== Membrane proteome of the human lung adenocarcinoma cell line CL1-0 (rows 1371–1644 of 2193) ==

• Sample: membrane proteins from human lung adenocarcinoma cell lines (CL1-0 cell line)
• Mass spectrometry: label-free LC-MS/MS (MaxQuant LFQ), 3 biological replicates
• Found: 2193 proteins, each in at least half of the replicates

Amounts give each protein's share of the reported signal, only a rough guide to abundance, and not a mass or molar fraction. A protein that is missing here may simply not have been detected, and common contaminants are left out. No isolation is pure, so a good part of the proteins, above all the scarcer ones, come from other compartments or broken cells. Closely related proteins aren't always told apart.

1371. Clathrin interactor 1 (CLINT1) — 45 ppm
1372. NADH dehydrogenase [ubiquinone] flavoprotein 1, mitochondrial (NDUFV1) — 45 ppm
1373. Neurogenic locus notch homolog protein 1 (NOTCH1) — 44 ppm
1374. Large neutral amino acids transporter small subunit 4 (SLC43A2) — 44 ppm
1375. Glycerophosphodiester phosphodiesterase 1 (GDE1) — 44 ppm
1376. Septin-7 (SEPTIN7) — 44 ppm
1377. Plexin-D1 (PLXND1) — 44 ppm
1378. DnaJ homolog subfamily C member 10 (DNAJC10) — 44 ppm
1379. Transportin-1 (TNPO1) — 43 ppm
1380. 45 kDa calcium-binding protein (SDF4) — 43 ppm
1381. Protein tweety homolog 3 (TTYH3) — 43 ppm
1382. Integral membrane protein 2B (ITM2B) — 43 ppm
1383. Tumor protein D54 (TPD52L2) — 43 ppm
1384. Beta-hexosaminidase subunit alpha (HEXA) — 43 ppm
1385. Glycine--tRNA ligase (GARS1) — 43 ppm
1386. Calcyclin-binding protein (CACYBP) — 43 ppm
1387. Polycystin-2 (PKD2) — 43 ppm
1388. Large ribosomal subunit protein uL11m (MRPL11) — 43 ppm
1389. ATP-dependent RNA helicase DDX39A (DDX39A) — 42 ppm
1390. Stromal interaction molecule 2 (STIM2) — 42 ppm
1391. Creatine kinase B-type (CKB) — 42 ppm
1392. Signal recognition particle subunit SRP68 (SRP68) — 42 ppm
1393. Glucosaminyl-phosphatidylinositol-acyltransferase PIGW (PIGW) — 41 ppm
1394. Integral membrane protein 2C (ITM2C) — 41 ppm
1395. NAD(P)H dehydrogenase [quinone] 1 (NQO1) — 41 ppm
1396. Pecanex-like protein 3 (PCNX3) — 41 ppm
1397. von Willebrand factor A domain-containing protein 8 (VWA8) — 41 ppm
1398. Growth hormone-inducible transmembrane protein (GHITM) — 41 ppm
1399. Tetraspanin-14 (TSPAN14) — 41 ppm
1400. Xyloside xylosyltransferase 1 (XXYLT1) — 41 ppm
1401. Uveal autoantigen with coiled-coil domains and ankyrin repeats (UACA) — 41 ppm
1402. Transketolase (TKT) — 41 ppm
1403. Protein transport protein Sec61 subunit alpha isoform 2 (SEC61A2) — 41 ppm
1404. Nuclear pore complex protein Nup205 (NUP205) — 41 ppm
1405. Ubiquitin conjugation factor E4 A (UBE4A) — 40 ppm
1406. Two pore channel protein 1 (TPCN1) — 40 ppm
1407. CTD nuclear envelope phosphatase 1 (CTDNEP1) — 40 ppm
1408. Puromycin-sensitive aminopeptidase (NPEPPS/NPEPPSL1) — 40 ppm
1409. Sorting nexin-27 (SNX27) — 40 ppm
1410. Alpha-galactosidase A (GLA) — 40 ppm
1411. Optic atrophy 3 protein (OPA3) — 40 ppm
1412. Phospholipid phosphatase 1 (PLPP1) — 40 ppm
1413. Ezrin (EZR) — 40 ppm
1414. Zinc transporter ZIP11 (SLC39A11) — 40 ppm
1415. Protein NCBP2AS2 (NCBP2AS2) — 40 ppm
1416. Eukaryotic translation initiation factor 2 subunit 3 (EIF2S3/EIF2S3B) — 40 ppm
1417. Transmembrane protein 186 (TMEM186) — 40 ppm
1418. Solute carrier family 52, riboflavin transporter, member 2 (SLC52A2) — 40 ppm
1419. Large ribosomal subunit protein eL30 (RPL30) — 40 ppm
1420. Tyrosine-protein kinase transmembrane receptor ROR2 (ROR2) — 40 ppm
1421. Lysosomal acid glucosylceramidase (GBA1) — 40 ppm
1422. Lysosomal alpha-mannosidase (MAN2B1) — 39 ppm
1423. Large ribosomal subunit protein eL38 (RPL38) — 39 ppm
1424. Very long-chain specific acyl-CoA dehydrogenase, mitochondrial (ACADVL) — 39 ppm
1425. Cofilin-1 (CFL1/CFL2) — 39 ppm
1426. Thioredoxin-related transmembrane protein 4 (TMX4) — 39 ppm
1427. Membrane-associated tyrosine- and threonine-specific cdc2-inhibitory kinase (PKMYT1) — 39 ppm
1428. 26S proteasome regulatory subunit 7 (PSMC2) — 39 ppm
1429. Coiled-coil domain-containing protein 127 (CCDC127) — 39 ppm
1430. MARVEL domain-containing protein 1 (MARVELD1) — 39 ppm
1431. N-acetylgalactosamine-6-sulfatase (GALNS) — 39 ppm
1432. Molybdate-anion transporter (MFSD5) — 39 ppm
1433. Bax inhibitor 1 (TMBIM6) — 38 ppm
1434. Threonine--tRNA ligase, mitochondrial (TARS2) — 38 ppm
1435. Splicing factor U2AF 65 kDa subunit (U2AF2) — 38 ppm
1436. Fermitin family homolog 2 (FERMT2) — 38 ppm
1437. Ubiquinol-cytochrome c reductase complex assembly factor 1 (UQCC1) — 38 ppm
1438. Ras-related protein Rab-33B (RAB33B) — 38 ppm
1439. Pyrroline-5-carboxylate reductase 2 (PYCR2) — 38 ppm
1440. Ragulator complex protein LAMTOR4 (LAMTOR4) — 38 ppm
1441. Transmembrane protein 208 (TMEM208) — 38 ppm
1442. Ras-related protein Rap-2b (RAP2B) — 38 ppm
1443. Ephrin-B1 (EFNB1) — 38 ppm
1444. Rab11 family-interacting protein 1 (RAB11FIP1) — 38 ppm
1445. Receptor-type tyrosine-protein phosphatase S (PTPRS) — 37 ppm
1446. Lamin-B2 (LMNB2) — 37 ppm
1447. Disks large homolog 1 (DLG1) — 37 ppm
1448. Leucine-rich repeats and immunoglobulin-like domains protein 2 (LRIG2) — 37 ppm
1449. Small COPII coat GTPase SAR1A (SAR1A) — 37 ppm
1450. Small ribosomal subunit protein bS21m (MRPS21) — 37 ppm
1451. Hydroxysteroid dehydrogenase-like protein 2 (HSDL2) — 37 ppm
1452. 26S proteasome regulatory subunit 6B (PSMC4) — 37 ppm
1453. Mucolipin-1 (MCOLN1) — 37 ppm
1454. Vacuolar ATPase assembly protein VMA12 (VMA12) — 37 ppm
1455. V-type proton ATPase subunit F (ATP6V1F) — 37 ppm
1456. Integrin alpha-7 (ITGA7) — 37 ppm
1457. CDC42 small effector protein 2 (CDC42SE2) — 37 ppm, seen in 2 of 3
1458. Soluble calcium-activated nucleotidase 1 (CANT1) — 37 ppm
1459. Metal transporter CNNM2 (CNNM2) — 37 ppm
1460. Small ribosomal subunit protein mS22 (MRPS22) — 37 ppm
1461. ATPase GET3 (GET3) — 37 ppm
1462. Transmembrane protein 184C (TMEM184C) — 36 ppm, seen in 2 of 3
1463. Presequence protease, mitochondrial (PITRM1) — 36 ppm
1464. Solute carrier family 25 member 36 (SLC25A36) — 36 ppm
1465. Eukaryotic translation initiation factor 3 subunit L (EIF3L) — 36 ppm
1466. Thiol S-methyltransferase TMT1B (TMT1B) — 36 ppm
1467. Beta-2-microglobulin (B2M) — 36 ppm
1468. Cancer/testis antigen 1 (CTAG1A) — 36 ppm
1469. Neutral amino acid transporter 9 (SLC38A9) — 36 ppm
1470. Multifunctional procollagen lysine hydroxylase and glycosyltransferase LH3 (PLOD3) — 36 ppm
1471. Aspartate--tRNA ligase, mitochondrial (DARS2) — 36 ppm
1472. Membrane cofactor protein (CD46) — 36 ppm
1473. Syntaxin-binding protein 5 (STXBP5) — 36 ppm
1474. Eukaryotic translation initiation factor 3 subunit E (EIF3E) — 36 ppm
1475. Proteasome subunit alpha type-6 (PSMA6) — 36 ppm
1476. Stearoyl-CoA desaturase 5 (SCD5) — 36 ppm
1477. Heterogeneous nuclear ribonucleoprotein R (HNRNPR) — 36 ppm
1478. Histone H1.5 (H1-5) — 36 ppm
1479. TBC1 domain family member 20 (TBC1D20) — 36 ppm
1480. Glycosyltransferase 8 domain-containing protein 1 (GLT8D1) — 36 ppm
1481. Transmembrane protein 101 (TMEM101) — 35 ppm, seen in 2 of 3
1482. Myogenesis-regulating glycosidase (MYORG) — 35 ppm
1483. Transcription elongation factor SPT5 (SUPT5H) — 35 ppm, seen in 2 of 3
1484. m-AAA protease-interacting protein 1, mitochondrial (MAIP1) — 35 ppm
1485. Proliferation-associated protein 2G4 (PA2G4) — 35 ppm
1486. Solute carrier family 41 member 3 (SLC41A3) — 35 ppm
1487. Serine/arginine-rich splicing factor 3 (SRSF3/SRSF7) — 35 ppm, seen in 2 of 3
1488. Intercellular adhesion molecule 5 (ICAM5) — 35 ppm
1489. Peptide deformylase, mitochondrial (PDF) — 35 ppm
1490. Catalase (CAT) — 35 ppm
1491. Peroxisomal acyl-coenzyme A oxidase 1 (ACOX1) — 35 ppm
1492. Tyrosine--tRNA ligase, mitochondrial (YARS2) — 35 ppm
1493. Myosin-10 (MYH10) — 35 ppm
1494. Eukaryotic translation initiation factor 3 subunit F (EIF3F) — 35 ppm
1495. Tumor necrosis factor receptor superfamily member 10B (TNFRSF10B) — 35 ppm
1496. ADP-ribosylation factor-like protein 13B (ARL13B) — 35 ppm
1497. Volume-regulated anion channel subunit LRRC8B (LRRC8B) — 35 ppm
1498. Ras-related protein Rab-34 (RAB34) — 34 ppm
1499. RuvB-like 1 (RUVBL1) — 34 ppm
1500. Protein mono-ADP-ribosyltransferase PARP16 (PARP16) — 34 ppm
1501. Dynein axonemal heavy chain 7 (DNAH7) — 34 ppm
1502. Polymerase delta-interacting protein 3 (POLDIP3) — 34 ppm
1503. Monocarboxylate transporter 13 (SLC16A13) — 34 ppm
1504. BCL2/adenovirus E1B 19 kDa protein-interacting protein 3-like (BNIP3L) — 34 ppm
1505. Succinate dehydrogenase [ubiquinone] flavoprotein subunit, mitochondrial (SDHA) — 34 ppm
1506. Large subunit GTPase 1 homolog (LSG1) — 34 ppm
1507. FUN14 domain-containing protein 1 (FUNDC1) — 34 ppm
1508. 26S proteasome regulatory subunit 10B (PSMC6) — 34 ppm
1509. Golgi membrane protein 1 (GOLM1) — 34 ppm
1510. Exportin-5 (XPO5) — 34 ppm
1511. Monofunctional C1-tetrahydrofolate synthase, mitochondrial (MTHFD1L) — 34 ppm
1512. Large ribosomal subunit protein bL9m (MRPL9) — 33 ppm
1513. Transmembrane protein 179B (TMEM179B) — 33 ppm
1514. Pleckstrin homology domain-containing family H member 3 (PLEKHH3) — 33 ppm
1515. Chloride intracellular channel protein 1 (CLIC1) — 33 ppm
1516. Phospholipid-transporting ATPase IA (ATP8A1) — 33 ppm
1517. Large ribosomal subunit protein bL28m (MRPL28) — 33 ppm
1518. Synaptophysin (SYP) — 33 ppm
1519. Inositol polyphosphate-5-phosphatase A (INPP5A) — 33 ppm
1520. Tubulin beta-6 chain (TUBB6) — 33 ppm
1521. Paralemmin-1 (PALM) — 33 ppm
1522. Neurogenic locus notch homolog protein 3 (NOTCH3) — 33 ppm
1523. Actin-related protein 3 (ACTR3) — 33 ppm
1524. Calmegin (CLGN) — 33 ppm
1525. DNA replication licensing factor MCM7 (MCM7) — 33 ppm
1526. Synaptobrevin homolog YKT6 (YKT6) — 32 ppm
1527. Isoleucine--tRNA ligase, mitochondrial (IARS2) — 32 ppm
1528. AP-3 complex subunit delta-1 (AP3D1) — 32 ppm
1529. Eukaryotic translation initiation factor 3 subunit M (EIF3M) — 32 ppm
1530. Protein SET (SET/SETSIP) — 32 ppm
1531. Protein disulfide isomerase CRELD1 (CRELD1) — 32 ppm
1532. ADP-ribosylation factor 6 (ARF6) — 32 ppm
1533. Helicase MOV-10 (MOV10) — 32 ppm
1534. Protein CASP (CUX1) — 32 ppm
1535. G-protein coupled receptor-associated protein LMBRD2 (LMBRD2) — 32 ppm
1536. Putative phospholipase B-like 2 (PLBD2) — 32 ppm
1537. Single-stranded DNA-binding protein, mitochondrial (SSBP1) — 32 ppm
1538. Heterogeneous nuclear ribonucleoprotein D0 (HNRNPD) — 32 ppm, seen in 2 of 3
1539. Hexokinase-2 (HK2) — 32 ppm
1540. Small ribosomal subunit protein mS31 (MRPS31) — 32 ppm
1541. Protein tweety homolog 2 (TTYH2) — 32 ppm
1542. Ectonucleoside triphosphate diphosphohydrolase 2 (ENTPD2) — 31 ppm
1543. Microsomal triglyceride transfer protein large subunit (MTTP) — 31 ppm
1544. Limb region 1 protein homolog (LMBR1) — 31 ppm
1545. NADH dehydrogenase [ubiquinone] 1 alpha subcomplex subunit 5 (NDUFA5) — 31 ppm
1546. Small ribosomal subunit protein mS35 (MRPS35) — 31 ppm
1547. Small ribosomal subunit protein uS9m (MRPS9) — 31 ppm
1548. NADPH:adrenodoxin oxidoreductase, mitochondrial (FDXR) — 31 ppm
1549. Peroxisome biogenesis factor 2 (PEX2) — 31 ppm
1550. Inositol 1,4,5-trisphosphate-gated calcium channel ITPR2 (ITPR2) — 31 ppm
1551. SID1 transmembrane family member 2 (SIDT2) — 31 ppm
1552. Thiamine transporter 1 (SLC19A2) — 31 ppm
1553. Transmembrane protein 39A (TMEM39A) — 31 ppm
1554. Desmoglein-2 (DSG2) — 31 ppm
1555. Large ribosomal subunit protein mL38 (MRPL38) — 31 ppm
1556. Probable serine carboxypeptidase CPVL (CPVL) — 31 ppm
1557. Glycerol kinase (GK/GK3) — 31 ppm
1558. WD repeat-containing protein 1 (WDR1) — 31 ppm
1559. DnaJ homolog subfamily B member 14 (DNAJB14) — 31 ppm
1560. Trans-Golgi network integral membrane protein 2 (TGOLN2) — 30 ppm
1561. Copper-transporting ATPase 2 (ATP7B) — 30 ppm
1562. Reticulon-1 (RTN1) — 30 ppm, seen in 2 of 3
1563. Golgi-associated plant pathogenesis-related protein 1 (GLIPR2) — 30 ppm
1564. Nucleolar protein 58 (NOP58) — 30 ppm
1565. 1-acyl-sn-glycerol-3-phosphate acyltransferase gamma (AGPAT3) — 30 ppm
1566. Solute carrier family 35 member B1 (SLC35B1) — 30 ppm
1567. Copine-1 (CPNE1) — 30 ppm
1568. Adenylate cyclase type 9 (ADCY9) — 30 ppm
1569. 2-hydroxyacyl-CoA lyase 1 (HACL1) — 30 ppm
1570. Phospholipid scramblase 3 (PLSCR3) — 30 ppm
1571. BET1-like protein (BET1L) — 30 ppm
1572. Testisin (PRSS21) — 30 ppm
1573. Ubiquitin carboxyl-terminal hydrolase isozyme L1 (UCHL1) — 29 ppm
1574. Proton-coupled zinc antiporter SLC30A9, mitochondrial (SLC30A9) — 29 ppm
1575. Electron transfer flavoprotein-ubiquinone oxidoreductase, mitochondrial (ETFDH) — 29 ppm
1576. Poly [ADP-ribose] polymerase 1 (PARP1) — 29 ppm
1577. Rho guanine nucleotide exchange factor 2 (ARHGEF2) — 29 ppm
1578. Large ribosomal subunit protein uL16m (MRPL16) — 29 ppm
1579. Glucose-6-phosphate isomerase (GPI) — 29 ppm
1580. Importin-9 (IPO9) — 29 ppm
1581. RNA-binding protein FXR1 (FXR1) — 29 ppm
1582. Nucleosome assembly protein 1-like 1 (NAP1L1) — 29 ppm
1583. Acid ceramidase (ASAH1) — 29 ppm
1584. Importin-7 (IPO7) — 29 ppm
1585. Microfibril-associated glycoprotein 3 (MFAP3/MFAP3L) — 28 ppm
1586. Diacylglycerol kinase epsilon (DGKE) — 28 ppm
1587. Mitochondrial-processing peptidase subunit beta (PMPCB) — 28 ppm
1588. Bcl-2-like protein 1 (BCL2L1) — 28 ppm
1589. Ferritin heavy chain (FTH1) — 28 ppm
1590. Bombesin receptor-activated protein C6orf89 (C6orf89) — 28 ppm
1591. 14-3-3 protein gamma (YWHAG) — 28 ppm
1592. 6-phosphogluconate dehydrogenase, decarboxylating (PGD) — 28 ppm
1593. Peroxisomal ATPase PEX6 (PEX6) — 28 ppm
1594. Transmembrane protein 161B (TMEM161B) — 28 ppm
1595. Proteasome subunit alpha type-7 (PSMA7/PSMA8) — 27 ppm
1596. Phospholipid-transporting ATPase ID (ATP8B2) — 27 ppm
1597. Glutathione hydrolase 1 proenzyme (GGT1/GGT2P/GGT3P) — 27 ppm
1598. Calcium release-activated calcium channel protein 1 (ORAI1) — 27 ppm
1599. Isocitrate dehydrogenase [NAD] subunit gamma, mitochondrial (IDH3G) — 27 ppm
1600. 2-amino-3-ketobutyrate coenzyme A ligase, mitochondrial (GCAT) — 27 ppm
1601. EF-hand calcium-binding domain-containing protein 4B (CRACR2A) — 27 ppm
1602. Glycosaminoglycan xylosylkinase (FAM20B) — 27 ppm
1603. Vacuolar protein sorting-associated protein 29 (VPS29) — 27 ppm
1604. U1 small nuclear ribonucleoprotein 70 kDa (SNRNP70) — 27 ppm
1605. Polypeptide N-acetylgalactosaminyltransferase 14 (GALNT14) — 27 ppm
1606. Haloacid dehalogenase-like hydrolase domain-containing 5 (HDHD5) — 27 ppm
1607. Small ribosomal subunit protein mS27 (MRPS27) — 27 ppm
1608. Semaphorin-4B (SEMA4B) — 27 ppm, seen in 2 of 3
1609. Ras-related protein Rab-8B (RAB8B) — 27 ppm
1610. Glycerol-3-phosphate acyltransferase 3 (GPAT3) — 26 ppm
1611. Intermembrane lipid transfer protein VPS13A (VPS13A) — 26 ppm
1612. Kin of IRRE-like protein 1 (KIRREL1) — 26 ppm
1613. Proteasome subunit alpha type-5 (PSMA5) — 26 ppm
1614. AP-2 complex subunit sigma (AP2S1) — 26 ppm, seen in 2 of 3
1615. Beta-1,4-glucuronyltransferase 1 (B4GAT1) — 26 ppm
1616. SUN domain-containing protein 2 (SUN2) — 26 ppm
1617. Kinesin-1 heavy chain (KIF5B) — 26 ppm
1618. Seipin (BSCL2) — 26 ppm
1619. Transmembrane protein 65 (TMEM65) — 26 ppm
1620. Protein diaphanous homolog 1 (DIAPH1) — 26 ppm
1621. Leucine-rich repeat-containing protein 57 (LRRC57) — 26 ppm
1622. Meckelin (TMEM67) — 26 ppm
1623. Large proline-rich protein BAG6 (BAG6) — 26 ppm
1624. Malate dehydrogenase, cytoplasmic (MDH1) — 25 ppm
1625. Transmembrane protein 230 (TMEM230) — 25 ppm
1626. Tyrosine-protein kinase receptor UFO (AXL) — 25 ppm
1627. Electron transfer flavoprotein subunit beta (ETFB) — 25 ppm
1628. Glyoxylate reductase/hydroxypyruvate reductase (GRHPR) — 25 ppm
1629. Thioredoxin reductase 1, cytoplasmic (TXNRD1) — 25 ppm
1630. Galactosylgalactosylxylosylprotein 3-beta-glucuronosyltransferase 3 (B3GAT3) — 25 ppm
1631. Large neutral amino acids transporter small subunit 3 (SLC43A1) — 25 ppm
1632. Zinc transporter SLC39A7 (SLC39A7) — 25 ppm
1633. Syndecan-1 (SDC1) — 25 ppm
1634. ATP-dependent RNA helicase DDX1 (DDX1) — 25 ppm
1635. Laminin subunit alpha-5 (LAMA5) — 25 ppm
1636. RRP12-like protein (RRP12) — 25 ppm
1637. Unconventional myosin-Ib (MYO1B) — 25 ppm
1638. Dehydrodolichyl diphosphate synthase complex subunit NUS1 (NUS1) — 25 ppm
1639. Reduced folate transporter (SLC19A1) — 24 ppm
1640. Transmembrane anterior posterior transformation protein 1 homolog (TAPT1) — 24 ppm
1641. Protein FAM171B (FAM171B) — 24 ppm
1642. Eukaryotic initiation factor 4A-III (EIF4A3) — 24 ppm
1643. Apoptosis regulator BAX (BAX) — 24 ppm
1644. Nuclease EXOG, mitochondrial (EXOG) — 24 ppm